Cytochrome b-c1 complex subunit 2, mitochondrial (UQCRC2), Ictidomys tridecemlineatus [I3M0H1]

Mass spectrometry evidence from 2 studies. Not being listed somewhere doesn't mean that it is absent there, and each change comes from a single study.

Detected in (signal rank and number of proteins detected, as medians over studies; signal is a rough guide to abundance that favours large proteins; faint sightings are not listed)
skeletal muscle fibers — rank 55 of 2600 (1 study)

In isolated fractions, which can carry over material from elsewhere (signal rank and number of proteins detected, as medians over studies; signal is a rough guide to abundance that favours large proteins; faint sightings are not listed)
heart, organelle-enriched fraction — rank 13 of 110 (1 study)
quadriceps muscle, organelle-enriched fraction — rank 22 of 78 (1 study)